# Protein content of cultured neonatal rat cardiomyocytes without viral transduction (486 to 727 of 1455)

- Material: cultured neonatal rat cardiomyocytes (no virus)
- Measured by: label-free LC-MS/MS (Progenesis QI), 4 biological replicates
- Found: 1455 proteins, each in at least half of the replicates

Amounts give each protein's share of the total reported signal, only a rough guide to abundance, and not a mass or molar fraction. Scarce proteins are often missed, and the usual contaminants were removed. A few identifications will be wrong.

| gene | protein name | abundance (%) |
| --- | --- | --- |
| Ywhag | 14-3-3 protein gamma | 0.026 |
| Hcn4 | Potassium/sodium hyperpolarization-activated cyclic nucleotide-gated channel 4 | 0.025 |
| Ywhaq | 14-3-3 protein theta | 0.025 |
| Uba3 | NEDD8-activating enzyme E1 catalytic subunit | 0.025 |
| Eif4h | Eukaryotic translation initiation factor 4H | 0.025 |
| Acp1 | Low molecular weight phosphotyrosine protein phosphatase | 0.025 |
| Glg1 | Golgi apparatus protein 1 | 0.025 |
| Gmpr | GMP reductase 1 | 0.024 |
| Paics | Bifunctional phosphoribosylaminoimidazole carboxylase/phosphoribosylaminoimidazole succinocarboxamide synthetase | 0.024 |
| Cox7a2 | Cytochrome c oxidase subunit 7A2, mitochondrial | 0.024 |
| Eif3c | Eukaryotic translation initiation factor 3 subunit C | 0.024 |
| Slc3a2 | Amino acid transporter heavy chain SLC3A2 | 0.024 |
| Vapb | Vesicle-associated membrane protein-associated protein B | 0.024 |
| Thop1 | Thimet oligopeptidase | 0.024 |
| Psma5 | Proteasome subunit alpha type-5 | 0.024 |
| Pspc1 | Paraspeckle component 1 | 0.024 |
| Sdad1 | Protein SDA1 homolog | 0.024 |
| Mccc2 | Methylcrotonoyl-CoA carboxylase beta chain, mitochondrial | 0.024 |
| Trim28 | Transcription intermediary factor 1-beta | 0.024 |
| Slc25a20 | Mitochondrial carnitine/acylcarnitine carrier protein | 0.024 |
| Cwc15 | Spliceosome-associated protein CWC15 homolog | 0.024 |
| Pafah1b1 | Platelet-activating factor acetylhydrolase IB subunit alpha | 0.024 |
| Anxa4 | Annexin A4 | 0.024 |
| Col1a2 | Collagen alpha-2(I) chain | 0.024 |
| Ociad1 | OCIA domain-containing protein 1 | 0.023 |
| Acly | ATP-citrate synthase | 0.023 |
| Arpc2 | Actin-related protein 2/3 complex subunit 2 | 0.023 |
| Gfm1 | Elongation factor G, mitochondrial | 0.023 |
| Psmb4 | Proteasome subunit beta type-4 | 0.023 |
| Erp29 | Endoplasmic reticulum resident protein 29 | 0.023 |
| Dbi | Acyl-CoA-binding protein | 0.023 |
| Slc16a1 | Monocarboxylate transporter 1 | 0.023 |
| Cisd1 | CDGSH iron-sulfur domain-containing protein 1 | 0.023 |
| Cdc42 | Cell division control protein 42 homolog | 0.023 |
| Cops4 | COP9 signalosome complex subunit 4 | 0.023 |
| Capn2 | Calpain-2 catalytic subunit | 0.023 |
| Sars1 | Serine--tRNA ligase, cytoplasmic | 0.023 |
| Yars1 | Tyrosine--tRNA ligase, cytoplasmic | 0.022 |
| Tars1 | Threonine--tRNA ligase 1, cytoplasmic | 0.022 |
| Xpo1 | Exportin-1 | 0.022 |
| Abca17 | ATP-binding cassette sub-family A member 17 | 0.022 |
| Pgls | 6-phosphogluconolactonase | 0.022 |
| Pfkm | ATP-dependent 6-phosphofructokinase, muscle type | 0.022 |
| Tpr | Nucleoprotein TPR | 0.022 |
| Gnb2 | Guanine nucleotide-binding protein G(I)/G(S)/G(T) subunit beta-2 | 0.022 |
| Apex1 | DNA repair nuclease/redox regulator APEX1 | 0.022 |
| Lmnb1 | Lamin-B1 | 0.022 |
| Nasp | Nuclear autoantigenic sperm protein | 0.022 |
| Uggt1 | UDP-glucose:glycoprotein glucosyltransferase 1 | 0.022 |
| Plod2 | Procollagen-lysine,2-oxoglutarate 5-dioxygenase 2 | 0.022 |
| Cdk10 | Cyclin-dependent kinase 10 | 0.022 |
| Copg1 | Coatomer subunit gamma-1 | 0.022 |
| Caprin1 | Caprin-1 | 0.022 |
| Ywhab | 14-3-3 protein beta/alpha | 0.021 |
| Dync1li1 | Cytoplasmic dynein 1 light intermediate chain 1 | 0.021 |
| Rtcb | RNA-splicing ligase RtcB homolog | 0.021 |
| Prkaca | cAMP-dependent protein kinase catalytic subunit alpha | 0.021 |
| Cavin4 | Caveolae-associated protein 4 | 0.021 |
| Atp2b4 | Plasma membrane calcium-transporting ATPase 4 | 0.021 |
| Hspb7 | Heat shock protein beta-7 | 0.021 |
| Psmd13 | 26S proteasome non-ATPase regulatory subunit 13 | 0.021 |
| Glrx3 | Glutaredoxin-3 | 0.021 |
| Camk2d | Calcium/calmodulin-dependent protein kinase type II subunit delta | 0.021 |
| Naxe | NAD(P)H-hydrate epimerase | 0.021 |
| Fis1 | Mitochondrial fission 1 protein | 0.021 |
| Aldh4a1 | Delta-1-pyrroline-5-carboxylate dehydrogenase, mitochondrial | 0.021 |
| Rpl26 | Large ribosomal subunit protein uL24 | 0.021 |
| Txndc12 | Thioredoxin domain-containing protein 12 | 0.021 |
| Jph2 | Junctophilin-2 | 0.021 |
| Ndrg2 | Protein NDRG2 | 0.021 |
| Syncrip | Heterogeneous nuclear ribonucleoprotein Q | 0.02 |
| Hmgb2 | High mobility group protein B2 | 0.02 |
| Dnaja2 | DnaJ homolog subfamily A member 2 | 0.02 |
| Cul5 | Cullin-5 | 0.02 |
| Atxn10 | Ataxin-10 | 0.02 |
| Cstb | Cystatin-B | 0.02 |
| Fubp1 | Far upstream element-binding protein 1 | 0.02 |
| Clip1 | CAP-Gly domain-containing linker protein 1 | 0.02 |
| Eno2 | Gamma-enolase | 0.02 |
| Coq9 | Ubiquinone biosynthesis protein COQ9, mitochondrial | 0.02 |
| Itpa | Inosine triphosphate pyrophosphatase | 0.02 |
| Lta4h | Leukotriene A-4 hydrolase | 0.02 |
| Acy1a | Aminoacylase-1A | 0.019 |
| Psmc2 | 26S proteasome regulatory subunit 7 | 0.019 |
| Pcmt1 | Protein-L-isoaspartate(D-aspartate) O-methyltransferase | 0.019 |
| Ide | Insulin-degrading enzyme | 0.019 |
| Mccc1 | Methylcrotonoyl-CoA carboxylase subunit alpha, mitochondrial | 0.019 |
| Rps24 | Small ribosomal subunit protein eS24 | 0.019 |
| Scp2 | Sterol carrier protein 2 | 0.019 |
| Capzb | F-actin-capping protein subunit beta | 0.019 |
| Calu | Calumenin | 0.019 |
| Uqcrh | Cytochrome b-c1 complex subunit 6, mitochondrial | 0.019 |
| Dpp3 | Dipeptidyl peptidase 3 | 0.019 |
| Rock2 | Rho-associated protein kinase 2 | 0.019 |
| Pgam2 | Phosphoglycerate mutase 2 | 0.019 |
| Fabp5 | Fatty acid-binding protein 5 | 0.019 |
| Cap2 | Adenylyl cyclase-associated protein 2 | 0.019 |
| Prdx4 | Peroxiredoxin-4 | 0.019 |
| Prpf19 | Pre-mRNA-processing factor 19 | 0.018 |
| Septin11 | Septin-11 | 0.018 |
| Anp32e | Acidic leucine-rich nuclear phosphoprotein 32 family member E | 0.018 |
| Pmpca | Mitochondrial-processing peptidase subunit alpha | 0.018 |
| Rpl32 | Large ribosomal subunit protein eL32 | 0.018 |
| Aldh5a1 | Succinate-semialdehyde dehydrogenase, mitochondrial | 0.018 |
| Palld | Palladin | 0.018 |
| Ppp1cb | Serine/threonine-protein phosphatase PP1-beta catalytic subunit | 0.018 |
| Macf1 | Microtubule-actin cross-linking factor 1 | 0.018 |
| Dcakd | Dephospho-CoA kinase domain-containing protein | 0.018 |
| Arpc1b | Actin-related protein 2/3 complex subunit 1B | 0.018 |
| Eif2s1 | Eukaryotic translation initiation factor 2 subunit 1 | 0.018 |
| Tgfb1i1 | Transforming growth factor beta-1-induced transcript 1 protein | 0.018 |
| Dek | Protein DEK | 0.017 |
| Metap2 | Methionine aminopeptidase 2 | 0.017 |
| Ddost | Dolichyl-diphosphooligosaccharide--protein glycosyltransferase 48 kDa subunit | 0.017 |
| Ddx46 | Probable ATP-dependent RNA helicase DDX46 | 0.017 |
| Rpl34 | Large ribosomal subunit protein eL34 | 0.017 |
| Parp1 | Poly [ADP-ribose] polymerase 1 | 0.017 |
| Stmn1 | Stathmin | 0.017 |
| Grpel1 | GrpE protein homolog 1, mitochondrial | 0.017 |
| Rab14 | Ras-related protein Rab-14 | 0.017 |
| Ctbp1 | C-terminal-binding protein 1 | 0.017 |
| Niban1 | Protein Niban 1 | 0.017 |
| Mylk3 | Myosin light chain kinase 3 | 0.017 |
| Glod4 | Glyoxalase domain-containing protein 4 | 0.017 |
| H1-1 | Histone H1.1 | 0.016 |
| Rab1A | Ras-related protein Rab-1A | 0.016 |
| Pitpna | Phosphatidylinositol transfer protein alpha isoform | 0.016 |
| Clu | Clusterin | 0.016 |
| Mta1 | Metastasis-associated protein MTA1 | 0.016 |
| Pln | Phospholamban | 0.016 |
| Igf2bp1 | Insulin-like growth factor 2 mRNA-binding protein 1 | 0.016 |
| Nsf | Vesicle-fusing ATPase | 0.016 |
| Dpp7 | Dipeptidyl peptidase 2 | 0.016 |
| Capza1 | F-actin-capping protein subunit alpha-1 | 0.016 |
| Bpnt1 | 3'(2'),5'-bisphosphate nucleotidase 1 | 0.016 |
| Nfs1 | Cysteine desulfurase | 0.016 |
| Gpx1 | Glutathione peroxidase 1 | 0.016 |
| Tst | Thiosulfate sulfurtransferase | 0.016 |
| Idh1 | Isocitrate dehydrogenase [NADP] cytoplasmic | 0.016 |
| Safb | Scaffold attachment factor B1 | 0.016 |
| Rpl35a | Large ribosomal subunit protein eL33 | 0.016 |
| Pura | Transcriptional activator protein Pur-alpha | 0.015 |
| Cntln | Centlein | 0.015 |
| Nucb1 | Nucleobindin-1 | 0.015 |
| Crk | Adapter molecule crk | 0.015 |
| Mtfr1l | Mitochondrial fission regulator 1-like | 0.015 |
| Mrps25 | Small ribosomal subunit protein mS25 | 0.015 |
| Mcam | Cell surface glycoprotein MUC18 | 0.015 |
| Mybbp1a | Myb-binding protein 1A | 0.015 |
| Otub1 | Ubiquitin thioesterase OTUB1 | 0.015 |
| G6pdx | Glucose-6-phosphate 1-dehydrogenase | 0.015 |
| Coq3 | Ubiquinone biosynthesis O-methyltransferase, mitochondrial | 0.015 |
| Bckdha | 2-oxoisovalerate dehydrogenase subunit alpha, mitochondrial | 0.015 |
| Actr2 | Actin-related protein 2 | 0.015 |
| Rtn3 | Reticulon-3 | 0.015 |
| Khdrbs1 | KH domain-containing, RNA-binding, signal transduction-associated protein 1 | 0.015 |
| Ghitm | Growth hormone-inducible transmembrane protein | 0.015 |
| Dctn1 | Dynactin subunit 1 | 0.015 |
| Hibch | 3-hydroxyisobutyryl-CoA hydrolase, mitochondrial | 0.015 |
| Strap | Serine-threonine kinase receptor-associated protein | 0.015 |
| Ccn2 | CCN family member 2 | 0.014 |
| Adh5 | Alcohol dehydrogenase class-3 | 0.014 |
| Ncam1 | Neural cell adhesion molecule 1 | 0.014 |
| Ruvbl1 | RuvB-like 1 | 0.014 |
| Tmem43 | Transmembrane protein 43 | 0.014 |
| Tmod1 | Tropomodulin-1 | 0.014 |
| Klhl41 | Kelch-like protein 41 | 0.014 |
| Robo1 | Roundabout homolog 1 | 0.014 |
| Slc8a1 | Sodium/calcium exchanger 1 | 0.014 |
| Psap | Prosaposin | 0.014 |
| Lasp1 | LIM and SH3 domain protein 1 | 0.014 |
| Aldh3a2 | Aldehyde dehydrogenase family 3 member A2 | 0.014 |
| Eif5 | Eukaryotic translation initiation factor 5 | 0.014 |
| Xpnpep1 | Xaa-Pro aminopeptidase 1 | 0.014 |
| Gnao1 | Guanine nucleotide-binding protein G(o) subunit alpha | 0.014 |
| Map2k1 | Dual specificity mitogen-activated protein kinase kinase 1 | 0.014 |
| Ccdc174 | Coiled-coil domain-containing protein 174 | 0.014 |
| Tmed9 | Transmembrane emp24 domain-containing protein 9 | 0.014 |
| Rps15 | Small ribosomal subunit protein uS19 | 0.014 |
| Timm8a | Mitochondrial import inner membrane translocase subunit Tim8 A | 0.014 |
| Rpl27a | Large ribosomal subunit protein uL15 | 0.014 |
| Sarnp | SAP domain-containing ribonucleoprotein | 0.014 |
| Mogs | Mannosyl-oligosaccharide glucosidase | 0.014 |
| Pgrmc2 | Membrane-associated progesterone receptor component 2 | 0.014 |
| Ehd1 | EH domain-containing protein 1 | 0.014 |
| Cep162 | Centrosomal protein of 162 kDa | 0.014 |
| Puf60 | Poly(U)-binding-splicing factor PUF60 | 0.013 |
| Ddb1 | DNA damage-binding protein 1 | 0.013 |
| Hnrnpc | Heterogeneous nuclear ribonucleoprotein C | 0.013 |
| Calm1 | Calmodulin | 0.013 |
| Tomm34 | Mitochondrial import receptor subunit TOM34 | 0.013 |
| Akr7a2 | Aflatoxin B1 aldehyde reductase member 2 | 0.013 |
| Pcyt2 | Ethanolamine-phosphate cytidylyltransferase | 0.013 |
| Ssb | Lupus La protein homolog | 0.013 |
| Fahd2a | Oxaloacetate tautomerase Fahd2a, mitochondrial | 0.013 |
| Tmed7 | Transmembrane emp24 domain-containing protein 7 | 0.013 |
| Mlec | Malectin | 0.013 |
| Rab1b | Ras-related protein Rab-1B | 0.013 |
| Mpst | 3-mercaptopyruvate sulfurtransferase | 0.013 |
| Acat2 | Acetyl-CoA acetyltransferase, cytosolic | 0.013 |
| Asah1 | Acid ceramidase | 0.013 |
| Gapdhs | Glyceraldehyde-3-phosphate dehydrogenase, testis-specific | 0.013 |
| Smc3 | Structural maintenance of chromosomes protein 3 | 0.013 |
| Glo1 | Lactoylglutathione lyase | 0.013 |
| Dars1 | Aspartate--tRNA ligase, cytoplasmic | 0.013 |
| Tanc1 | Protein TANC1 | 0.013 |
| Atad3a | ATPase family AAA domain-containing protein 3A | 0.013 |
| Nutf2 | Nuclear transport factor 2 | 0.013 |
| Dbnl | Drebrin-like protein | 0.013 |
| Pc | Pyruvate carboxylase, mitochondrial | 0.013 |
| Itga7 | Integrin alpha-7 | 0.013 |
| Trim63 | E3 ubiquitin-protein ligase TRIM63 | 0.013 |
| Stat3 | Signal transducer and activator of transcription 3 | 0.013 |
| Cpt1a | Carnitine O-palmitoyltransferase 1, liver isoform | 0.013 |
| Gss | Glutathione synthetase | 0.013 |
| Csnk2a1 | Casein kinase II subunit alpha | 0.013 |
| Aimp2 | Aminoacyl tRNA synthase complex-interacting multifunctional protein 2 | 0.013 |
| Dhrs4 | Dehydrogenase/reductase SDR family member 4 | 0.012 |
| Pfkl | ATP-dependent 6-phosphofructokinase, liver type | 0.012 |
| Acox1 | Peroxisomal acyl-coenzyme A oxidase 1 | 0.012 |
| Rpl29 | Large ribosomal subunit protein eL29 | 0.012 |
| Rpn2 | Dolichyl-diphosphooligosaccharide--protein glycosyltransferase subunit 2 | 0.012 |
| Tpm3 | Tropomyosin alpha-3 chain | 0.012 |
| Stx12 | Syntaxin-12 | 0.012 |
| Tpm2 | Tropomyosin beta chain | 0.012 |
| Maoa | Amine oxidase [flavin-containing] A | 0.012 |
| Rbm43 | RNA-binding protein 43 | 0.012 |
| Cask | Peripheral plasma membrane protein CASK | 0.012 |
| Klc1 | Kinesin light chain 1 | 0.012 |
| Sh3glb1 | Endophilin-B1 | 0.012 |
| Psme2 | Proteasome activator complex subunit 2 | 0.012 |
| Cndp2 | Cytosolic non-specific dipeptidase | 0.012 |
| Nudt21 | Cleavage and polyadenylation specificity factor subunit 5 | 0.012 |
| Ptbp2 | Polypyrimidine tract-binding protein 2 | 0.012 |
| Nudc | Nuclear migration protein nudC | 0.012 |
| Rps5 | Small ribosomal subunit protein uS7 | 0.012 |
| Carhsp1 | Calcium-regulated heat stable protein 1 | 0.012 |
| Rps26 | Small ribosomal subunit protein eS26 | 0.012 |
| Cnn1 | Calponin-1 | 0.012 |
| Nap1l1 | Nucleosome assembly protein 1-like 1 | 0.012 |
| Mrps7 | Small ribosomal subunit protein uS7m | 0.012 |
| Aco1 | Cytoplasmic aconitate hydratase | 0.012 |